== cspR, Putative tRNA (cytidine(34)-2'-O)-methyltransferase, Bacillus subtilis ==

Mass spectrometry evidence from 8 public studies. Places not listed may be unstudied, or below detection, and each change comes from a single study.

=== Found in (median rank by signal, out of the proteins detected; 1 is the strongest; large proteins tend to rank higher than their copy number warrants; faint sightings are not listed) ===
- cultured cells | rank 610 of 1700 (6 studies, 330 to 1200)
- pellicle biofilm | rank 980 of 2500 (1 study)

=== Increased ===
- Bacillus subtilis cultures grown in LB medium at 37 °C; 60 min at 54 °C vs before heat shock, wild type: 3.3× (n=3)
- Bacillus subtilis cultures grown in LB medium at 37 °C; 60 min at 54 °C vs before heat shock, ymcA deletion: 1.6× (n=3)
- Bacillus subtilis cultures grown in LB medium at 37 °C; ymcA deletion vs wild type, before heat shock: 3.8× (n=3)

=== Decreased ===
- cytosolic fraction of Bacillus subtilis 168 carrying pRAG3::isaA grown in LB medium; subtilin-induced IsaA production (2 h) vs non-induced: quantified only in non-induced (n=3)